CHLRE_17g699000v5 – Phosphate acetyltransferase, Chlamydomonas reinhardtii

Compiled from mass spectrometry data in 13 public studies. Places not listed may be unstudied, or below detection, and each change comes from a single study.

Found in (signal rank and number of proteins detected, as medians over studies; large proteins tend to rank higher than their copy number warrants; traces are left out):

  cultured cells — no. 1000 of 2600 (13 studies, middle half 740 to 1200)

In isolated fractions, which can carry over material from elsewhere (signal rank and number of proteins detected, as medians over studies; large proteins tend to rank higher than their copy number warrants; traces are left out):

  cultured cells, mitochondria — no. 71 of 600 (1 study)

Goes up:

  very low CO2 (24 h) vs high CO2, in wild type [Chlamydomonas reinhardtii CC-4349 cells grown photoautotrophically]: 2.1x (n=6)